**GLYMA_04G054400 (SHSP domain-containing protein), Glycine max [I1JU00]**

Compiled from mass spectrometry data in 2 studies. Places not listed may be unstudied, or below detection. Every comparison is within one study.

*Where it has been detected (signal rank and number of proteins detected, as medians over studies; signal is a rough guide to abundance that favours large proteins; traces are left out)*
• radicle [rank 1500 of 3100 (1 study)]
• root [rank 3800 of 5500 (1 study)]

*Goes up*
• flooding (2 days) vs non-flooded, in wild type, in roots including hypocotyl of 4-day-old soybean seedlings, cultivar Enrei: 2.5x (n=3)
• flooding (2 days) vs non-flooded, in mutant line, in roots including hypocotyl of 4-day-old soybean seedlings, flooding-tolerant mutant line: 3.1x (n=3)